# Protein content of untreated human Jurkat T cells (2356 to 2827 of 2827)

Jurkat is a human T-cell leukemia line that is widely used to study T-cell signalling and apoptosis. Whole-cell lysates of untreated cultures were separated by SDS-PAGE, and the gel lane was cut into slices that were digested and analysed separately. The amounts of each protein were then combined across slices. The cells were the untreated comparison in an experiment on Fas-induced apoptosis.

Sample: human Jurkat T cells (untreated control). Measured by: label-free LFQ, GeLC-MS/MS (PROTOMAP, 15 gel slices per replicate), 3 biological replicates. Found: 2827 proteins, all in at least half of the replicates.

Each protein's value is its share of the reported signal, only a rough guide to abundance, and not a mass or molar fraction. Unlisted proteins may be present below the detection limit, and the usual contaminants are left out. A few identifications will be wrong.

MFAP1 [12 ppm, found in 2 of 3]
CWC22 [12 ppm]
ABCF1 [12 ppm]
MAP1S [12 ppm]
PDXDC1 [12 ppm]
INCENP [12 ppm]
MAP2K4 [12 ppm, found in 2 of 3]
DNAJC13 [12 ppm]
ATP2B4 [12 ppm]
ZNF512 [12 ppm]
APPL1 [12 ppm]
PIP4K2B [12 ppm]
SLK [12 ppm]
UBE4A [12 ppm]
MACF1 [12 ppm]
H1-0 [12 ppm, found in 2 of 3]
AURKB [12 ppm]
HDAC4 [12 ppm]
ELF1 [12 ppm]
KIF2A [12 ppm]
EBNA1BP2 [12 ppm, found in 2 of 3]
DHX16 [12 ppm]
TAL1 [12 ppm]
CLIP1 [12 ppm]
TBC1D5 [12 ppm]
NOC4L [12 ppm, found in 2 of 3]
UBA3 [12 ppm, found in 2 of 3]
ITGAL [12 ppm]
POLR1G [12 ppm]
YARS2 [12 ppm]
AP2A2 [12 ppm]
GRK2 [12 ppm]
GATAD2B [12 ppm]
NSMCE3 [12 ppm, found in 2 of 3]
RIOX2 [12 ppm, found in 2 of 3]
EFL1 [12 ppm]
PPP3CA/PPP3CB [11 ppm]
DCP1A [11 ppm]
ABRAXAS2 [11 ppm, found in 2 of 3]
UBAP2 [11 ppm]
STIM1 [11 ppm]
MMS19 [11 ppm]
GBF1 [11 ppm]
MRPL28 [11 ppm, found in 2 of 3]
ESYT2 [11 ppm]
ACAD9 [11 ppm]
UBE4B [11 ppm]
CPT2 [11 ppm]
AQR [11 ppm]
PRPF3 [11 ppm]
SMCHD1 [11 ppm]
STXBP1 [11 ppm]
IPO8 [11 ppm]
TBC1D15 [11 ppm]
PARN [11 ppm]
ZCCHC8 [11 ppm]
GMPPA [11 ppm]
ORC3 [11 ppm]
ROCK2 [11 ppm]
SIN3A [11 ppm]
WNK1 [11 ppm]
IPO11 [11 ppm]
CLGN [11 ppm]
CHAF1A [11 ppm]
SDAD1 [11 ppm]
TPMT [11 ppm, found in 2 of 3]
IRGQ [11 ppm]
OGDH [11 ppm]
NUP88 [11 ppm]
ASMTL [11 ppm, found in 2 of 3]
MRPL38 [11 ppm, found in 2 of 3]
INTS3 [11 ppm]
PRPF38B [11 ppm]
HLTF [11 ppm]
EXOSC10 [11 ppm]
AAMP [11 ppm, found in 2 of 3]
IKZF1 [11 ppm, found in 2 of 3]
RABL3 [11 ppm, found in 2 of 3]
ANAPC7 [11 ppm, found in 2 of 3]
ATP6V1H [11 ppm, found in 2 of 3]
FNBP4 [11 ppm]
HSPA4L [11 ppm]
NT5C3B [11 ppm, found in 2 of 3]
ZNF330 [11 ppm, found in 2 of 3]
RAVER1 [11 ppm]
MYEF2 [11 ppm]
EPB41 [11 ppm]
CCNK [11 ppm]
DUS3L [11 ppm]
REPS1 [10 ppm]
CEP170 [10 ppm]
TFIP11 [10 ppm]
DNAAF5 [10 ppm]
RBM33 [10 ppm]
ORC2 [10 ppm]
RANBP9 [10 ppm]
ANKLE2 [10 ppm]
RBM15B [10 ppm]
SLC7A5 [10 ppm]
HMGN4 [10 ppm, found in 2 of 3]
BAG5 [10 ppm]
KDM3B [10 ppm]
CPSF1 [10 ppm]
POLR1C [10 ppm, found in 2 of 3]
GPHN [10 ppm]
DAXX [10 ppm, found in 2 of 3]
RNMT [10 ppm]
EIF2D [10 ppm]
EIF2AK2 [10 ppm]
HSD17B4 [10 ppm]
POM121/POM121C [10 ppm]
ARL6 [10 ppm, found in 2 of 3]
IRF2BP1 [9.9 ppm, found in 2 of 3]
STRN3 [9.9 ppm]
CIP2A [9.9 ppm]
CXorf38 [9.9 ppm]
GIMAP4 [9.9 ppm, found in 2 of 3]
CHD8 [9.9 ppm]
DDX21 [9.9 ppm]
HECTD1 [9.9 ppm]
PPP1R10 [9.9 ppm]
CDK13 [9.9 ppm]
LRRC40 [9.9 ppm]
TIMELESS [9.9 ppm]
SPAG5 [9.8 ppm]
CUX1 [9.8 ppm]
NCOR2 [9.8 ppm]
SAMM50 [9.7 ppm]
ELAC2 [9.6 ppm]
RELA [9.6 ppm, found in 2 of 3]
NOP9 [9.6 ppm]
OPA1 [9.6 ppm]
SCYL2 [9.5 ppm]
FLII [9.5 ppm]
BRAT1 [9.5 ppm]
STAM [9.5 ppm]
SCRN1 [9.5 ppm]
INPP4A [9.4 ppm]
SETD2 [9.4 ppm]
CUL4B [9.4 ppm]
TOX4/TOX3 [9.4 ppm]
UTP14A [9.3 ppm]
SEC62 [9.3 ppm]
MAGEA4 [9.3 ppm, found in 2 of 3]
NCLN [9.3 ppm]
CCDC6 [9.2 ppm, found in 2 of 3]
FAM76B [9.2 ppm, found in 2 of 3]
GCN1 [9.2 ppm]
KPNA6/KPNA5 [9.2 ppm, found in 2 of 3]
NCAPD3 [9.2 ppm]
SLC25A24 [9.2 ppm, found in 2 of 3]
AFG3L2 [9.1 ppm]
USP13 [9.1 ppm, found in 2 of 3]
PRKAR2A [9.1 ppm, found in 2 of 3]
PRCP [9.1 ppm]
TCF3 [9.1 ppm]
TUBGCP3 [9 ppm]
DDX39A [9 ppm]
DMAP1 [8.9 ppm]
CBX8 [8.9 ppm]
ORC4 [8.9 ppm]
ZFP91 [8.9 ppm]
EIPR1 [8.8 ppm, found in 2 of 3]
ESF1 [8.8 ppm]
DLGAP5 [8.7 ppm]
MEPCE [8.7 ppm]
CDCA7 [8.7 ppm, found in 2 of 3]
CNOT3 [8.7 ppm]
SREK1 [8.6 ppm]
QRICH1 [8.5 ppm]
ING5 [8.5 ppm, found in 2 of 3]
CDK12 [8.5 ppm]
SURF4 [8.5 ppm]
ALDH16A1 [8.5 ppm]
KIF22 [8.5 ppm]
SCML2 [8.5 ppm]
WTAP [8.4 ppm]
WDR33 [8.4 ppm]
ASH2L [8.4 ppm]
AATF [8.4 ppm]
UBLCP1 [8.4 ppm, found in 2 of 3]
ICAM3 [8.3 ppm]
PNPT1 [8.3 ppm]
EIF2B5 [8.3 ppm]
CDKN2AIP [8.2 ppm]
WRAP53 [8.2 ppm, found in 2 of 3]
GNL2 [8.2 ppm]
SCYL1 [8.1 ppm]
TRIM26 [8.1 ppm, found in 2 of 3]
VCL [8.1 ppm]
AKAP9 [8.1 ppm]
EIF2B4 [8 ppm, found in 2 of 3]
RBM5 [8 ppm]
SCRIB [8 ppm]
POGZ [8 ppm]
MMUT [8 ppm]
CKAP2 [8 ppm]
CGN [8 ppm]
TAOK3 [7.9 ppm]
SLC25A6 [7.9 ppm]
BRD2 [7.9 ppm]
MPHOSPH10 [7.9 ppm, found in 2 of 3]
TSEN34 [7.9 ppm, found in 2 of 3]
HEATR3 [7.8 ppm, found in 2 of 3]
SUN2 [7.8 ppm]
GNS [7.8 ppm]
ZFR [7.8 ppm]
TLE3 [7.7 ppm]
WDR74 [7.7 ppm, found in 2 of 3]
STT3B [7.7 ppm]
ARHGAP17 [7.7 ppm]
GTPBP4 [7.7 ppm, found in 2 of 3]
OSBPL8 [7.6 ppm]
ARHGAP30 [7.6 ppm, found in 2 of 3]
SACM1L [7.6 ppm]
PHF3 [7.5 ppm]
RUFY1 [7.5 ppm]
MTR [7.5 ppm]
UGP2 [7.5 ppm, found in 2 of 3]
IFI35 [7.5 ppm, found in 2 of 3]
CLASP1 [7.4 ppm]
UTP18 [7.4 ppm, found in 2 of 3]
FANCD2 [7.4 ppm]
RFX1 [7.4 ppm]
SMC6 [7.4 ppm]
RIOK1 [7.4 ppm, found in 2 of 3]
HOOK3 [7.3 ppm]
GMPPB [7.3 ppm, found in 2 of 3]
CORO1C [7.3 ppm]
ERBIN [7.3 ppm, found in 2 of 3]
CHD1 [7.2 ppm]
HAUS6 [7.2 ppm]
AKAP8 [7.2 ppm]
CASC3 [7.2 ppm]
RBM27 [7.2 ppm]
NAA25 [7.2 ppm]
MAGED1 [7.2 ppm]
CLUH [7.2 ppm]
MPDU1 [7.1 ppm]
GOLGA2 [7.1 ppm]
KXD1 [7.1 ppm, found in 2 of 3]
PPIL4 [7 ppm, found in 2 of 3]
SETD3 [7 ppm]
SP1 [7 ppm]
EMC1 [7 ppm]
GPATCH8 [7 ppm]
CCDC22 [7 ppm]
MED1 [6.9 ppm]
RER1 [6.9 ppm, found in 2 of 3]
MGME1 [6.9 ppm, found in 2 of 3]
UNC13D [6.9 ppm]
DLG1 [6.9 ppm]
CTDP1 [6.8 ppm]
SLC2A1 [6.8 ppm]
RAB3GAP2 [6.8 ppm]
KATNA1 [6.8 ppm]
CCNA2 [6.7 ppm]
RPS6KA3 [6.7 ppm]
TP53BP1 [6.7 ppm]
TBC1D10B [6.7 ppm]
MLH1 [6.7 ppm]
AFG2B [6.6 ppm, found in 2 of 3]
AAR2 [6.6 ppm, found in 2 of 3]
RABL6 [6.6 ppm, found in 2 of 3]
TBC1D4 [6.6 ppm, found in 2 of 3]
OGT [6.5 ppm]
STT3A [6.5 ppm]
SMAD2/SMAD3/SMAD9 [6.5 ppm, found in 2 of 3]
SCAF1 [6.5 ppm]
ZC3H14 [6.5 ppm]
RIOK2 [6.5 ppm, found in 2 of 3]
RBM28 [6.5 ppm]
CTNNA1 [6.5 ppm]
PDK3 [6.5 ppm, found in 2 of 3]
ZNF622 [6.4 ppm, found in 2 of 3]
CEP97 [6.4 ppm, found in 2 of 3]
INTS1 [6.4 ppm]
LTV1 [6.4 ppm, found in 2 of 3]
GLA [6.4 ppm, found in 2 of 3]
PICALM [6.4 ppm, found in 2 of 3]
DCP1B [6.4 ppm, found in 2 of 3]
PARG [6.4 ppm, found in 2 of 3]
NCK1 [6.3 ppm, found in 2 of 3]
RFXANK [6.3 ppm, found in 2 of 3]
AGFG1 [6.2 ppm, found in 2 of 3]
INTS13 [6.2 ppm]
TUBGCP2 [6.2 ppm]
SYNRG [6.2 ppm, found in 2 of 3]
METTL16 [6.2 ppm, found in 2 of 3]
MDC1 [6.1 ppm]
GCC2 [6.1 ppm, found in 2 of 3]
LARP4B [6.1 ppm]
NCSTN [6.1 ppm]
MTA1 [6.1 ppm, found in 2 of 3]
HM13 [6 ppm]
NOM1 [6 ppm]
CPD [6 ppm]
OXSM [6 ppm, found in 2 of 3]
BABAM2 [5.9 ppm, found in 2 of 3]
SCAF11 [5.9 ppm]
PRKCA [5.9 ppm]
WDR70 [5.9 ppm]
FADS2 [5.8 ppm]
EXOC5 [5.8 ppm, found in 2 of 3]
USP24 [5.8 ppm]
MPHOSPH8 [5.8 ppm, found in 2 of 3]
CEP131 [5.8 ppm]
UTRN [5.8 ppm]
NOP53 [5.7 ppm, found in 2 of 3]
ITSN2 [5.7 ppm, found in 2 of 3]
ZNF148 [5.7 ppm]
CHTF18 [5.7 ppm]
TAF6 [5.7 ppm, found in 2 of 3]
EZH2 [5.7 ppm, found in 2 of 3]
CTSG [5.6 ppm, found in 2 of 3]
ATAD2 [5.5 ppm, found in 2 of 3]
PSD4 [5.5 ppm, found in 2 of 3]
RBMS1/RBMS2 [5.4 ppm, found in 2 of 3]
TMEM214 [5.4 ppm, found in 2 of 3]
SPTY2D1 [5.4 ppm]
FAM91A1 [5.4 ppm]
PC [5.4 ppm]
EXOC4 [5.4 ppm]
CHMP7 [5.3 ppm, found in 2 of 3]
PSMD6 [5.3 ppm, found in 2 of 3]
CASKIN2 [5.3 ppm]
UTP3 [5.3 ppm]
AARS2 [5.3 ppm]
FOXK1 [5.3 ppm, found in 2 of 3]
DTL [5.3 ppm]
TM9SF3 [5.2 ppm]
HSF1 [5.2 ppm, found in 2 of 3]
GSE1 [5.2 ppm, found in 2 of 3]
ERAP2 [5.2 ppm]
ZC3H8 [5.2 ppm, found in 2 of 3]
ALDH4A1 [5.1 ppm, found in 2 of 3]
MINPP1 [5.1 ppm, found in 2 of 3]
VCPIP1 [5.1 ppm]
SUZ12 [5.1 ppm, found in 2 of 3]
P3H1 [5 ppm]
TTF2 [5 ppm]
CARMIL2 [5 ppm, found in 2 of 3]
ANKRD17 [5 ppm]
UBXN7 [5 ppm, found in 2 of 3]
RBM6 [5 ppm]
RDX [5 ppm, found in 2 of 3]
ERCC6L [5 ppm, found in 2 of 3]
MAVS [5 ppm, found in 2 of 3]
DIAPH2 [4.9 ppm, found in 2 of 3]
TONSL [4.9 ppm, found in 2 of 3]
ASPSCR1 [4.9 ppm, found in 2 of 3]
VPS13C [4.9 ppm]
ACACA [4.9 ppm]
DNAJC10 [4.9 ppm]
PPFIA1 [4.9 ppm]
DPH5 [4.8 ppm, found in 2 of 3]
ELOA [4.8 ppm, found in 2 of 3]
HEXA [4.8 ppm, found in 2 of 3]
ATRX [4.8 ppm, found in 2 of 3]
DPP7 [4.8 ppm, found in 2 of 3]
TELO2 [4.8 ppm]
HAUS3 [4.8 ppm]
KANSL1 [4.7 ppm, found in 2 of 3]
NNT [4.7 ppm]
CPT1A [4.7 ppm]
EIF4G3 [4.7 ppm]
TUT1 [4.7 ppm]
NUP214 [4.6 ppm, found in 2 of 3]
FRYL [4.6 ppm]
AFG2A [4.6 ppm, found in 2 of 3]
CD5 [4.6 ppm, found in 2 of 3]
GAA [4.6 ppm, found in 2 of 3]
AGL [4.6 ppm, found in 2 of 3]
UTP20 [4.5 ppm, found in 2 of 3]
SORT1 [4.5 ppm, found in 2 of 3]
WAC [4.5 ppm, found in 2 of 3]
LARS2 [4.5 ppm]
DHCR24 [4.4 ppm]
COG7 [4.4 ppm, found in 2 of 3]
ZC3H13 [4.4 ppm]
TASOR [4.4 ppm, found in 2 of 3]
PPP1R18 [4.4 ppm, found in 2 of 3]
DYNC1LI2 [4.4 ppm, found in 2 of 3]
HIP1R [4.3 ppm]
MIPEP [4.3 ppm, found in 2 of 3]
HSP90AA4P [4.3 ppm, found in 2 of 3]
NOL6 [4.3 ppm, found in 2 of 3]
BUD13 [4.2 ppm, found in 2 of 3]
LAS1L [4.2 ppm, found in 2 of 3]
SETD1A [4.1 ppm]
RAPGEF1 [4.1 ppm]
KIF18B [4.1 ppm]
TECR [4.1 ppm, found in 2 of 3]
FXR2 [4.1 ppm, found in 2 of 3]
CKAP4 [4 ppm, found in 2 of 3]
KAT7 [4 ppm]
XPO6 [4 ppm]
PAXBP1 [4 ppm, found in 2 of 3]
C17orf75 [4 ppm, found in 2 of 3]
ARPC1B [3.9 ppm, found in 2 of 3]
GOLGA4 [3.9 ppm]
ERCC5 [3.9 ppm, found in 2 of 3]
PCIF1 [3.9 ppm, found in 2 of 3]
BICD2 [3.8 ppm]
RABEP1 [3.8 ppm, found in 2 of 3]
ABCC1 [3.8 ppm]
RBBP6 [3.7 ppm]
SIRT1 [3.6 ppm, found in 2 of 3]
NFKB2 [3.6 ppm, found in 2 of 3]
ZMYND8 [3.5 ppm, found in 2 of 3]
SUGP1 [3.5 ppm, found in 2 of 3]
VAC14 [3.5 ppm, found in 2 of 3]
NEDD4 [3.4 ppm, found in 2 of 3]
SURF6 [3.4 ppm, found in 2 of 3]
OSBPL9 [3.4 ppm, found in 2 of 3]
STAG1 [3.4 ppm, found in 2 of 3]
KCMF1 [3.4 ppm, found in 2 of 3]
CLSPN [3.4 ppm, found in 2 of 3]
TUBGCP4 [3.4 ppm, found in 2 of 3]
TNRC6B [3.3 ppm, found in 2 of 3]
SYNE2 [3.3 ppm]
UBR5 [3.3 ppm, found in 2 of 3]
CDCA2 [3.3 ppm, found in 2 of 3]
NIPBL [3.2 ppm]
ADNP [3.2 ppm, found in 2 of 3]
USP9X/USP9Y [3.2 ppm, found in 2 of 3]
TLK2 [3.1 ppm, found in 2 of 3]
SEC61A1/SEC61A2 [3.1 ppm, found in 2 of 3]
CUL5 [3.1 ppm, found in 2 of 3]
NCBP3 [3.1 ppm, found in 2 of 3]
SAP130 [3 ppm, found in 2 of 3]
MTOR [3 ppm, found in 2 of 3]
RAD54L2 [2.9 ppm, found in 2 of 3]
MGA [2.9 ppm, found in 2 of 3]
HECTD3 [2.9 ppm, found in 2 of 3]
URB1 [2.9 ppm]
TMEM33 [2.8 ppm, found in 2 of 3]
VARS2 [2.8 ppm, found in 2 of 3]
ARID4B [2.7 ppm]
PUS7 [2.7 ppm, found in 2 of 3]
ZEB1 [2.6 ppm, found in 2 of 3]
SAMD4B [2.6 ppm, found in 2 of 3]
HEATR1 [2.5 ppm, found in 2 of 3]
TRIP11 [2.5 ppm]
NUP160 [2.5 ppm, found in 2 of 3]
SPART [2.5 ppm, found in 2 of 3]
IRF2BPL [2.5 ppm, found in 2 of 3]
PLAA [2.5 ppm, found in 2 of 3]
PFKL [2.5 ppm, found in 2 of 3]
NFKB1 [2.5 ppm, found in 2 of 3]
TOPBP1 [2.4 ppm, found in 2 of 3]
SEL1L [2.3 ppm, found in 2 of 3]
CUL2 [2.3 ppm, found in 2 of 3]
GNPDA1 [2.2 ppm, found in 2 of 3]
CHD1L [2.2 ppm, found in 2 of 3]
DNTTIP2 [2.2 ppm]
ARID1B [2.1 ppm]
SERPINH1 [2 ppm, found in 2 of 3]
TOP2A [1.9 ppm]
UIMC1 [1.8 ppm, found in 2 of 3]
TAF1/TAF1L [1.7 ppm, found in 2 of 3]
TM9SF2 [1.7 ppm, found in 2 of 3]
PCNT [1.7 ppm, found in 2 of 3]
SLAIN2 [1.7 ppm, found in 2 of 3]
SGO2 [1.7 ppm, found in 2 of 3]
CEP250 [1.7 ppm, found in 2 of 3]
NCKAP1L [1.6 ppm, found in 2 of 3]
EXOC6 [1.5 ppm, found in 2 of 3]
CEP350 [1.4 ppm, found in 2 of 3]
OBI1 [1.1 ppm, found in 2 of 3]
LEMD3 [1 ppm, found in 2 of 3]
ITPR2 [0.76 ppm, found in 2 of 3]